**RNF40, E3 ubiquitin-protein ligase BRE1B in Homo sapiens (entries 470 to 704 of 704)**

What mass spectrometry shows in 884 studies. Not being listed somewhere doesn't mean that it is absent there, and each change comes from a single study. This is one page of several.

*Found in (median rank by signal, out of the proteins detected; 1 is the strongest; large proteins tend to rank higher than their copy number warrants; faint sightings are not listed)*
- cerebellum | #2400 of 3800 (1 study)
- bronchial epithelial cells (Homo sapiens with Severe acute respiratory syndrome coronavirus 2) | #2900 of 5400 (1 study)
- PC-3 cells | #3300 of 6900 (7 studies, 1900 to 4400)
- cerebral cortex | #3000 of 5600 (3 studies, 2600 to 4400)
- skin-derived mast cells | #2500 of 4100 (1 study)
- head and neck squamous cell carcinoma tumor | #3800 of 9200 (1 study)
- kidney | #2900 of 5400 (2 studies)
- P12-ICHIKAWA cells | #2300 of 3300 (1 study)
- bronchial epithelial cells (Homo sapiens with Severe acute respiratory syndrome-related coronavirus) | #3000 of 5400 (1 study)
- HUVEC | #3200 of 6500 (5 studies, 2800 to 4100)
- iPSC-derived astrocytes | #3400 of 6800 (4 studies, 2600 to 4400)
- liver spheroids | #3100 of 5900 (1 study)
- brain organoids (Homo sapiens with Oropouche virus) | #3000 of 5200 (1 study)
- IGROV1 cells | #3000 of 5200 (1 study)
- skeletal muscle | #2900 of 5100 (1 study)
- right atrium | #3000 of 5300 (1 study)
- KGN cells | #2600 of 4100 (1 study)
- acute myeloid leukemia cells | #2700 of 4300 (1 study)
- dermal lymphatic endothelial cells | #2800 of 4600 (1 study)
- iPSC-derived endothelial cells | #3400 of 6700 (1 study)
- RH36 cells | #2700 of 4300 (1 study)
- hepatocytes | #3000 of 5200 (2 studies, 2600 to 3400)
- iPSC-derived cardioids | #2900 of 4600 (1 study)
- IMR-90 cells | #3700 of 7500 (1 study)
- LGG275 astrocytoma cells | #3100 of 5300 (1 study)
- HEK293T cells (Homo sapiens with Severe acute respiratory syndrome coronavirus 2) | #3100 of 5200 (1 study)
- umbilical vein endothelial cells | #3200 of 5600 (2 studies, 3100 to 3300)
- LPS141 cells | #3500 of 6600 (1 study)
- macrophages | #2700 of 3900 (1 study)
- articular chondrocytes | #3700 of 7200 (1 study)
- RCC4 cells | #3500 of 6300 (1 study)
- granulosa cells | #3100 of 5200 (2 studies, 3100 to 3200)
- pancreatic tumor | #4000 of 8200 (2 studies, 3600 to 4400)
- kidney tubulointerstitium | #3600 of 6800 (1 study)
- tonsil | #3100 of 5000 (1 study)
- monocyte-derived macrophages | #3400 of 5800 (4 studies, 2900 to 4000)
- left atrium | #3200 of 5300 (1 study)
- BT40 cells | #3000 of 4600 (1 study)
- KURAMOCHI cells | #3100 of 5100 (1 study)
- brain | #3200 of 5100 (1 study)
- N/TERT keratinocytes | #3000 of 4700 (1 study)
- brain endothelial cells | #4100 of 8500 (1 study)
- RPE1 cells | #3000 of 4600 (3 studies, 1600 to 3600)
- Huh7 xenograft tumor (Homo sapiens with Mus musculus) | #3000 of 4400 (1 study)
- H441 cells | #4000 of 7600 (3 studies, 1400 to 4100)
- iPSC-derived cardiomyocyte differentiation culture | #3000 of 4400 (1 study)
- aortic endothelial cells | #4300 of 8600 (1 study)
- exocrine pancreas | #3500 of 5800 (2 studies, 2600 to 4500)
- PEO1 cells | #3700 of 6300 (1 study)
- HMy2.C1R cells | #4100 of 7700 (1 study)
- hepatic stellate cells | #3800 of 6400 (1 study)
- SK-MEL-239 cells | #3200 of 4700 (1 study)
- prostate cancer organoids | #4000 of 7100 (1 study)
- CD4+ CAR-T cells | #3400 of 5100 (1 study)
- kidney endothelial cells | #4500 of 8500 (1 study)
- lung endothelial cells | #4500 of 8500 (1 study)
- OVSAHO cells | #3400 of 5000 (1 study)
- OV231 cells | #4100 of 7200 (1 study)
- hippocampus | #3600 of 5300 (1 study)
- enteroids | #3900 of 6300 (1 study)
- liver metastasis | #4100 of 7000 (1 study)
- CaOV3 cells | #3500 of 5000 (1 study)
- CA1 region of hippocampus | #3700 of 5300 (1 study)
- liver endothelial cells | #4600 of 8400 (1 study)
- cardiac endothelial cells | #4700 of 8400 (1 study)
- EGI-1 cells | #3900 of 5800 (1 study)
- blood outgrowth endothelial cells | #4700 of 8300 (1 study)
- exocrine pancreas parenchyma | #4100 of 5900 (1 study)
- patient-derived tumoroids | #4300 of 6600 (1 study)
- iPSC-derived macrophages | #5100 of 9100 (1 study)
- jejunal enteroids | #4400 of 6700 (1 study)
- microglia | #4700 of 7200 (1 study)

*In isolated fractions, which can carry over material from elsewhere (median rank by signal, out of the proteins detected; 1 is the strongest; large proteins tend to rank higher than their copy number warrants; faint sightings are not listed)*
- fibroblasts, nucleus (Homo sapiens with Murine respirovirus) | #440 of 6600 (1 study)
- fibroblasts, nucleus | #440 of 6600 (1 study)
- HEK293T cells, gel filtration complex fractions | #240 of 1500 (1 study)
- blood plasma, depleted of abundant proteins | #430 of 2200 (2 studies, 250 to 610)
- Jurkat cells, extracellular vesicles | #630 of 4600 (1 study)
- Huh7 cells, nucleus | #630 of 4200 (1 study)
- HEK293F cells, nucleus | #800 of 5100 (1 study)
- BEAS-2B cells, nucleus | #660 of 3600 (1 study)
- HEK293 cells, nucleoplasm | #780 of 3400 (1 study)
- HEK293T cells, microsomes | #1100 of 6400 (1 study)
- HEK293 cells, chromatin | #920 of 4500 (1 study)
- Huh7 cells, cytoplasm | #1100 of 5700 (1 study)
- K562 cells, NP-40-soluble fraction | #1100 of 5400 (1 study)
- MDA-MB-231 cells, nucleus | #1200 of 4600 (1 study)
- HBEC34-KT cells, culture medium | #1400 of 5000 (1 study)
- HEK293 cells, soluble fraction | #1300 of 4300 (1 study)

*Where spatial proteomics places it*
- nucleus | U2OS cells, NCI-H1568 cells, NCI-H1975 cells, NCI-H2009 cells, NCI-H727 cells, Flp-In 293 cells, THP-1 cells, iNeurons, CFBE41o- cells

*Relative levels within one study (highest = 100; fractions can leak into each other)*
- THP-1 cells 100, UT-7 cells 84, ML-2 cells 78, OCI-AML3 cells 75, down to SKM-1 cells 45
- RPMI-7951 cells 100, SK-MEL-1 cells 86, SH-4 cells 73, SK-MEL-3 cells 67, down to G-361 cells 36
- HEK293T cells 100, HCT116 cells 77, U2OS cells 54, RPE1 cells 51
- PH5CH hepatocytes 100, HLF cells 71, HLE cells 63, SNU-182 cells 61, down to Huh7 cells 40
- PANC-1 cells 100, MIA PaCa-2 cells 93, HPAC cells 90, SW1990 cells 84, down to Panc 10.05 cells 39
- PH5CM-LTb1 cells 100, PH5CH-LTm cells 99, PH5CH cells 80, HLF cells 56, down to Huh7 cells 32
- GIN8 cells 100, GIN31 cells 66, GIN28 cells 51, astrocytes 41
- fractions of HEK293T cells: whole 100, microsomes 57, REEP5-positive ER membrane vesicles 46

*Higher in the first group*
- human BT-549 breast cancer cells vs human MCF-10A breast epithelial cells; BT-549 triple-negative breast cancer cells vs non-tumorigenic MCF-10A cells: 5.2x (n=9)
- crude chromatin fraction of human HEK293 cells; heat shock vs control: 2.3x (n=3)
- crude chromatin fraction of human HEK293 cells; heat shock followed by recovery vs control: 1.9x (n=3)
- human HEK293T cells; chronic heat stress 39 °C for 1 day vs 37 °C, wild type: 1.5x (n=3)
- human HEK293T cells; MG132 vs DMSO in complete medium: 2.2x (n=4)
- human HEK293T cells; MLN4924 vs DMSO in complete medium: 1.7x (n=4)
- hepatic progenitor cells (day 9 of differentiation) derived from human embryonic stem cells; HNF4A DNA-binding domain deletion vs wild type, at day 9: 3x (n=4)
- human HFF-1 foreskin fibroblasts; HCMV infection (72 h) vs mock, in wild-type cells: 1.8x (n=4)
- human HFF-1 foreskin fibroblasts; HCMV infection (72 h) vs mock, in ZAP knockout cells: 1.5x (n=4)
- early-stage non-small cell lung cancer tumours; large cell neuroendocrine carcinoma vs adenocarcinoma: 1.3x (n=10)
- human MDA-MB-231 breast cancer cells vs human MCF-10A breast epithelial cells; MDA-MB-231 triple-negative breast cancer cells vs non-tumorigenic MCF-10A cells: 4.5x (n=9)
- human MDA-MB-435 cells; CPYPP (10 µM, 24 h) vs untreated: 1.5x (n=2)
- human RD embryonal rhabdomyosarcoma cells; STAU1 knockdown vs control: 2.1x (n=3)
- human SK-MEL-28 melanoma cells; imidazo-pyrazole 3e (72 h) vs DMSO (72 h): 3x (n=2)

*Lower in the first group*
- human 1BR3-hTERT immortalized fibroblasts; 6 Gy irradiation (48 h) vs untreated, in PBRM1 knockout cells: 1.4x (n=2)
- human A549 cells; PR8 wild-type influenza A virus infection vs mock: 1.5x (n=6)
- human A549 lung adenocarcinoma cells; bleomycin (60 ug/mL, 72 h) vs DMSO control: 1.5x (n=5)
- human CHLA-25 Ewing sarcoma cells with doxycycline-inducible EWSR1-ERG shRNA; doxycycline-induced EWSR1-ERG knockdown vs untreated: 1.5x (n=3)
- 10-week cortical organoids differentiated from human induced pluripotent stem cells vs human induced pluripotent stem cells (UCLiOO017-A-1 line); cortical organoids (IDMA medium) vs undifferentiated iPSCs: 1.9x (n=3)
- 10-week cortical organoids differentiated from human induced pluripotent stem cells vs human induced pluripotent stem cells (UCLiOO017-A-1 line); cortical organoids (BrainPhys medium) vs undifferentiated iPSCs: 2.8x (n=3)
- human neocortex-derived neuroepithelial stem cell cultures; 120 days of differentiation vs undifferentiated stem cells: 2.1x (n=2)
- adipocytes differentiated in culture from stromal vascular fraction cells of human subcutaneous adipose tissue; rosiglitazone vs solvent control: 1.6x (n=7)
- esophageal biopsies from humans; Barrett's esophagus vs normal esophagus: 5.7x (n=5)
- human HEK293T cells; DMAC1 knockout vs wild type: 1.7x (n=3)
- human HEK293T cells; cysteine-free medium vs complete medium (24 h): 2.1x (n=4)
- hepatic progenitor cells (day 9 of differentiation) derived from human embryonic stem cells; HNF4A SUMO consensus motif mutant (K365R, D367A) vs wild type, at day 9: 5.8x (n=4)
- human HT-1080 fibrosarcoma cells; miR-940 overexpression vs control pre-miR transfection: 2x (n=4)
- human HT29 colorectal cancer cells; PHD2 and GSTP1 double knockout vs control: 1.7x (n=3)
- human hTERT RPE-1 retinal pigment epithelial cells; ionizing radiation-induced senescence vs proliferating cells: 2.3x (n=4)
- NP-40-soluble fraction of human IMR90 lung fibroblasts; replicative senescent vs proliferative, both ATP-supplemented: 1.5x (n=4)
- proliferative early-passage human IMR90 lung fibroblasts; Inflachromene (5 days) vs untreated: 1.6x (n=3)
- proliferative early-passage human IMR90 lung fibroblasts; serum starvation (0.01% FBS, 1 day) vs complete medium: 1.6x (n=3)
- induced hepatocytes differentiated from human iPSCs in culture vs human induced pluripotent stem cells; induced hepatocytes vs iPSCs, both control: 1.6x (n=5)
- decellularized extracellular matrix deposited by iPSC-derived cardiac fibroblasts; pro-fibrotic conditions (no bFGF, higher seeding density) vs control (bFGF): 2.4x (n=3)
- human iPSC-derived cardiomyocytes; day 60 vs day 5 of maturation, cTnC D65A mutant: 5.8x (n=3)
- human KOLF2.1J iPSCs differentiated into neurons in culture; day 14 of neuronal differentiation vs undifferentiated iPSCs: 1.9x (n=5)
- human KOLF2.1J iPSCs differentiated into neurons in culture; day 21 of neuronal differentiation vs undifferentiated iPSCs: 1.9x (n=5)
- human KOLF2.1J iPSCs differentiated into neurons in culture; day 28 of neuronal differentiation vs undifferentiated iPSCs: 1.9x (n=5)
- human NGN3-inducible iPSC-derived neurons (NGN3m line) differentiated in culture; day 5 vs day 0 of doxycycline-induced NGN3 differentiation: 1.5x (n=3)
- human NGN3-inducible iPSC-derived neurons (NGN3m line) differentiated in culture; day 5 vs day 3 of doxycycline-induced NGN3 differentiation: 1.9x (n=3)
- human Ff-I01 iPSCs differentiated into hepatocyte-like cells in 2D culture; day 13 of differentiation vs day 0 iPSCs: 1.7x (n=3)
- human Ff-I01 iPSCs differentiated into hepatocyte-like cells in 2D culture; day 17 of differentiation vs day 0 iPSCs: 2.3x (n=2)
- human Ff-I01 iPSCs differentiated into hepatocyte-like cells in 2D culture; day 21 of differentiation vs day 0 iPSCs: 2.2x (n=3)
- NP-40-soluble proteins of human K562 cells; heat shock (0 h recovery) vs mock shock: 1.7x (n=3)
- NP-40-soluble proteins of human K562 cells; heat shock (1 h recovery) vs mock shock: 1.5x (n=3)
- NP-40-soluble proteins of human K562 cells; heat shock (2 h recovery) vs mock shock: 1.5x (n=3)
- NP-40-soluble proteins of human K562 cells; heat shock (3 h recovery) vs mock shock: 1.5x (n=3)
- immortalized human KM155C25 skeletal muscle satellite cells; differentiation day 4 (96 h) vs proliferating myoblasts (day -1): 1.3x (n=3)
- human LNCaP cells; compound T (48 h) vs DMSO: 1.6x (n=3)
- human MDA-MB-231 breast cancer cells; palbociclib (7 days) vs DMSO, in serum-containing medium: 2.1x (n=2)
- human MDA-MB-231 breast cancer cells; palbociclib (7 days) vs DMSO, serum-free medium for the last 24 h: 2x (n=3)
- serum-free culture medium of human MDA-MB-231 breast cancer cells; palbociclib (7 days) vs DMSO: 1.3x (n=3)
- primary human myotubes differentiated in culture from skeletal muscle myoblasts in serum-free medium; IGF1 supplementation vs none, day 5 of differentiation: 2x (n=4)
- primary human myotubes differentiated in culture from skeletal muscle myoblasts in serum-free medium; IGF1 supplementation vs none, day 8 of differentiation: 4.4x (n=4)
- primary human myotubes differentiated in culture from skeletal muscle myoblasts in serum-free medium; IGF1 supplementation vs none, day 10 of differentiation: 3.6x (n=4)
- primary human myotubes differentiated in culture from skeletal muscle myoblasts in serum-free medium; day 10 vs day 1 of differentiation, with IGF1: 2.9x (n=4)
- human OMM2.5 uveal melanoma cells expressing Cas9 with a doxycycline-inducible CDS2 sgRNA; doxycycline-induced CDS2 knockout vs DMSO vehicle: 1.3x (n=3)
- human high-grade serous ovarian cancer cells; BCL2 inhibitor (72 h) vs DMSO: 1.6x (n=3)
- pancreatic cells differentiated in vitro from human embryonic stem cell line HUES8; day 59 duct-like organoids vs day 13 pancreatic progenitors: 1.3x (n=3)
- human PC3 prostate cancer cells vs human RWPE-1 benign prostate epithelial cells; PC3 prostate cancer cells vs benign RWPE-1 cells, both in MEM: 1.6x (n=3)
- human PC3 cells; compound T (48 h) vs DMSO: 1.5x (n=3)
- human ReNcell neural stem cells differentiated into neurons; day 18 vs day 0 of neuronal induction, 2D culture: 1.7x (n=2)
- human RPE1 cells arrested in G1 with palbociclib; palbociclib alone (enlarged) vs palbociclib plus Torin1 for 6 days: 1.4x (n=3)
- human RPE1 cells arrested in G1 with palbociclib; enlarged cells vs contact-inhibited cells, both in palbociclib for 6 days: 2.2x (n=3)
- human SH-SY5Y neuroblastoma cells; differentiation for 10 days vs undifferentiated, wild type: 1.8x (n=3)
- human SKOV3 ovarian cancer cells; PIK3R2 siRNA vs nonspecific siRNA: 1.7x (n=3)
- PMA-differentiated human THP-1 macrophages vs human THP-1 cells; PMA-differentiated M0 macrophages vs undifferentiated THP-1 monocytes: 1.7x (n=3)
- chromatin fraction of human U2OS cells; H2O2 (60 min) vs untreated: 1.7x (n=4)
- human WERI-RB1 retinoblastoma cells; etoposide-resistant WERI-ETOR vs parental WERI-RB1: 1.8x (n=5)
- human WI-38 fibroblast cells; aging vs control: 1.9x

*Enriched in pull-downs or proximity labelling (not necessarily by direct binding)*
- RIME pull-downs from human 42D enzalutamide-resistant prostate cancer cells; ARNTL pull-down vs IgG, enzalutamide-resistant 42D cells: 48x (n=4)
- streptavidin pull-downs of biotinylated proteins from human A549 cells expressing BRD9-TurboID vs streptavidin pull-downs of biotinylated proteins from human A549 cells expressing mCherry-TurboID; BRD9-TurboID vs mCherry-TurboID control: quantified only in BRD9 untreated (n=3)
- streptavidin pull-downs of biotinylated proteins from human AD-293 cells transiently expressing BirA* fusions, grown with biotin; BirA*-TLK2 pull-down vs BirA* alone: 3.2x (n=9)
- streptavidin pull-downs of biotinylated proteins from fixed human cultured cells; XIST RNA FISH+ labeling vs control: 2x (n=3)
- streptavidin pull-downs from human cultured cells expressing BirA*-Flag fusions; PHB2-BirA*-Flag pull-down vs BirA*-Flag alone: 3.2x (n=3)
- streptavidin BioID pull-downs from human HEK293 T-REx Flp-In cells; BirA*-CAPAM pull-down vs NLS-BirA*: 2.6x (n=3)
- streptavidin BioID pull-downs from human HEK293 T-REx Flp-In cells; BirA*-METTL3 (N-terminal) pull-down vs BirA* alone: 2.3x (n=4)
- streptavidin BioID pull-downs from human HEK293 T-REx Flp-In cells; BirA*-METTL3 (N-terminal) pull-down vs NLS-BirA*: 2.4x (n=4)
- anti-HA pull-downs from formaldehyde-crosslinked human HAP1 cells; SRBD1-HA pull-down vs parental cells without HA tag: 3.1x (n=4)
- affinity enrichments from human HEK293 cell extracts; ubiquitin bait vs empty beads: 45x (n=3)
- affinity enrichments from human HEK293 cell extracts; pS65-ubiquitin bait vs empty beads: 26x (n=3)
- affinity enrichments from human HEK293 cell extracts; non-hydrolyzable pS65-ubiquitin bait vs empty beads: 32x (n=3)
- streptavidin pull-downs from human HEK293 cells; BirA*Flag-tLT330 pull-down vs BirA*Flag alone: 2.6x (n=3)
- human HEK293T cells, nucleus proximity-labeling samples; BmTyr with Cu labeling vs untransfected: quantified only in BmTyr Cu (n=3)
- streptavidin pull-downs from human HEK293T cells transiently expressing BirA* fusion proteins; BirA*-LSD1 pull-down vs BirA*-NLS: 4.7x (n=3)
- streptavidin pull-downs from human HEK293T cells transiently expressing BirA* fusion proteins; HDAC1-BirA* pull-down vs BirA*-NLS: 2.4x (n=3)
- streptavidin pull-downs from human HEK293T cells transiently expressing BirA* fusion proteins; BirA*-CoREST1 pull-down vs BirA*-NLS: 2.7x (n=3)
- streptavidin pull-downs from human HEK293T cells transiently expressing BirA* fusion proteins; BirA*-PHF21A pull-down vs BirA*-NLS: 6.2x (n=3)
- Strep-Tactin pull-downs from human HEK293T cell lysate; ubiquitin pull-down vs empty beads: 15x (n=3)
- anti-GFP chromatin pull-downs from human HEK293T cells with doxycycline-induced GFP-tagged protein; ZBTB11-GFP pull-down vs GFP alone: quantified only in ZBTB11-GFP (n=2)
- anti-GFP chromatin pull-downs from human HEK293T cells with doxycycline-induced GFP-tagged protein; ZBTB7A-GFP pull-down vs GFP alone: quantified only in ZBTB7A-GFP (n=2)
- streptavidin pull-downs from human HEK293T cells expressing TurboID, treated with biotin; TurboID-FOXQ1 pull-down vs TurboID alone: 15x (n=4)
- streptavidin pull-downs from human HEK293T (Flp-In T-REx 293) cells with tetracycline-induced expression of the biotin ligase BirA*, grown with biotin; PSMA4-BirA* pull-down vs BirA* alone: 3.2x (n=4)
- streptavidin pull-downs from human 293T cells expressing TurboID; TurboID-FOXD1 pull-down vs TurboID alone: 6.3x (n=3)
- streptavidin pull-downs from human 293T cells expressing TurboID; TurboID-FOXI1 pull-down vs TurboID alone: 5.9x (n=3)
- streptavidin pull-downs from human 293T cells expressing TurboID; TurboID-FOXL1 pull-down vs TurboID alone: 2.6x (n=3)
- streptavidin pull-downs from human 293T cells expressing TurboID; TurboID-FOXN4 pull-down vs TurboID alone: 11x (n=3)
- streptavidin pull-downs of biotinylated proteins from human HEK293T cells expressing miniTurbo fusions; MAFG miniTurbo pull-down (DMSO) vs NLS-miniTurbo control: 7.4x (n=2)
- streptavidin pull-downs of biotinylated proteins from human HEK293T cells expressing miniTurbo fusions; ZNF746 miniTurbo pull-down (DMSO) vs NLS-miniTurbo control: 4.3x (n=3)
- streptavidin pull-downs of biotinylated proteins from live human HEK293T cells expressing APEX2 constructs; APEX2-lamin A fusion vs free APEX2: 2.1x (n=4)
- ChIP pull-downs of crosslinked chromatin from human Jurkat cells; MYB ChIP vs IgG ChIP, both DMSO-treated: 3.2x (n=4)
- ChIP pull-downs of crosslinked chromatin from human Jurkat cells; MYB ChIP vs IgG ChIP, both dTAG-treated: 3.7x (n=4)
- RIME pull-downs from human LNCaP prostate cancer cells; ARNTL pull-down vs IgG, cells in FBS: 24x (n=4)
- RIME pull-downs from human LNCaP prostate cancer cells; ARNTL pull-down vs IgG, cells treated with enzalutamide for 48 h: 23x (n=4)
- BAR pull-downs from human MCF7 cells; ERα BAR vs no-primary-antibody control: 4.3x (n=3)
- RIME pull-downs from human MCF-7 cells; TRIM24 pull-down vs IgG: 20x (n=4)
- RIME pull-downs from human OCI-Ly7 lymphoma cells; anti-PCGF6 pull-down vs rabbit IgG, DMSO-treated cells: 6.2x (n=4)
- affinity enrichments from human SH-SY5Y cell extracts; ubiquitin bait vs empty beads: 3.7x (n=3)
- BioID proximity-labelled proteins from human T-REx HEK293 cells; NS5 BioID vs negative control: 6.3x (n=4)
- streptavidin pull-downs from human U2OS Flp-In T-REx cells expressing TurboID fusions, induced with tetracycline for 24 h; TurboID-TAp53β pull-down vs TurboID alone: 16x (n=3)
- streptavidin pull-downs from human U2OS Flp-In T-REx cells expressing TurboID fusions, induced with tetracycline for 24 h; TurboID-TAp53γ pull-down vs TurboID alone: 3.8x (n=3)
- streptavidin pull-downs from human U2OS Flp-In T-REx cells expressing TurboID fusions, induced with tetracycline for 24 h; TurboID-Δ133p53α pull-down vs TurboID alone: 9.5x (n=3)
- streptavidin pull-downs from human U2OS Flp-In T-REx cells expressing TurboID fusions, induced with tetracycline for 24 h; TurboID-Δ133p53β pull-down vs TurboID alone: 5.8x (n=3)
- streptavidin pull-downs from human U2OS Flp-In T-REx cells expressing TurboID fusions, induced with tetracycline for 24 h; TurboID-Δ40p53α pull-down vs TurboID alone: 20x (n=3)
- RIME chromatin pull-downs from human VCaP cells; SUMO2/3 pull-down vs IgG control pull-down, vehicle-treated: 30x (n=3)
- RIME chromatin pull-downs from human VCaP cells; AR pull-down vs normal rabbit serum control pull-down, both with DHT for 2 h: quantified only in AR DMSO DHT (n=3)

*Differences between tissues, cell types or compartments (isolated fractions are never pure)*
- Homo sapiens; cancer-associated fibroblasts vs cancer cell lines: 1.6x lower (n=3)
- Homo sapiens CD4+ T cells; membrane/organelle fraction vs cytosol, resting cells: 2.4x higher (n=3)
- Homo sapiens foreskin fibroblasts; nuclear vs cytoplasmic fraction, mock-infected: 2.1x higher (n=3)
- Homo sapiens; immortalized HCMEC/D3 cells vs primary HBMVEC: 1.5x higher (n=3)
- Homo sapiens HEK293F cells; nuclear fraction vs cytoplasmic fraction: 9.4x higher (n=4)
- human HEK293T cells expressing cleavable epitope-tagged REEP5; microsomes vs cell lysate: 1.7x lower (n=3)
- human HEK293T cells expressing cleavable epitope-tagged SEC61b; microsomes vs cell lysate: 1.5x lower (n=3)
- Homo sapiens; HepG2 cells vs PH5CH hepatocytes: 2.1x lower (n=3)
- Homo sapiens; HLE cells vs PH5CH hepatocytes: 1.6x lower (n=3)
- Homo sapiens; Huh-7 Lunet hepatoma cells vs HEK293 cells: 2.8x lower (n=4)
- Homo sapiens; hiPS cells vs HEK293 cells, both carrying inducible KRAB-dCas9: 2x lower (n=3)
- Homo sapiens iPSC-derived cortical neurons; neurites vs somata, wild-type ZNF804A: 2x lower (n=5)
- extracellular vesicles from conditioned medium of human Jurkat cells; 100,000 g pellet vs 10,000 g pellet: 2x lower (n=3)
- sorted cells of the IDH1-mutant astrocytoma-derived line LGG275 after growth factor withdrawal; CD44-negative GLAST-negative oligodendrocyte-like cells vs CD44-positive GLAST-positive astrocyte-like cells: 1.7x higher (n=3)
- extracellular vesicles from human MDA-MB-231 breast cancer cells; MoVes vs small EVs: 1.6x higher (n=3)
- human neural stem cells; nucleus vs cytosol: 1.6x lower (n=4)
- Homo sapiens; stroma vs tumor epithelium: 2.5x higher (n=15)
- Homo sapiens; skull vs pelvis: 1.6x higher (n=15)

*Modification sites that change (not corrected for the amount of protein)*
- S219 phosphorylation (O75150): human cardiac myocytes (HCM) in culture; 10% serum (10 min) vs untreated: 3.7x higher (n=4)
- T529 phosphorylation (O75150): human HaCaT cells; 10% serum (10 min) vs untreated: 7.2x higher (n=4)
- T557 phosphorylation (O75150): human BL-2 Burkitt lymphoma cells; 30 min anti-IgM stimulation vs unstimulated, both with DMSO solvent: 2x lower (n=2)
- T557 phosphorylation (O75150): human SW-480 colorectal adenocarcinoma cells; LB-100 (4 µM, 12 h) vs untreated: 1.7x higher (n=4)